Ttc5 (Tetratricopeptide repeat protein 5) in Rattus norvegicus

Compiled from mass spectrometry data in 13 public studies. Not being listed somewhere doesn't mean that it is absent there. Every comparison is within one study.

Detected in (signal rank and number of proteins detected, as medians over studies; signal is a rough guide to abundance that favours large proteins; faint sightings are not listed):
spermatocytes: no. 1800 of 4300 (1 study)
spermatids: no. 2100 of 4200 (1 study)
cortical neurons: no. 2300 of 4700 (1 study)
oligodendrocyte precursor cells: no. 2000 of 3400 (1 study)
lateral septum: no. 2400 of 3800 (1 study)
hippocampus: no. 3600 of 7300 (2 studies, 3500 to 3600)
spinal cord: no. 3600 of 6200 (3 studies, 3200 to 4300)
heart primordium: no. 3900 of 7200 (1 study)
primitive heart tube: no. 4100 of 7100 (1 study)
neurointermediate lobe of pituitary: no. 4600 of 6800 (1 study)
INS-1E cells: no. 6500 of 10000 (1 study)

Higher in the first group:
1 day of differentiation vs undifferentiated myoblasts [membrane-enriched fraction of rat L6 myoblast cell line differentiated into myotubes]: 1.6× (n=3)
3 days of differentiation vs undifferentiated myoblasts [membrane-enriched fraction of rat L6 myoblast cell line differentiated into myotubes]: 1.9× (n=3)
7-day myotubes vs undifferentiated myoblasts [membrane-enriched fraction of rat L6 myoblast cell line differentiated into myotubes]: 1.9× (n=3)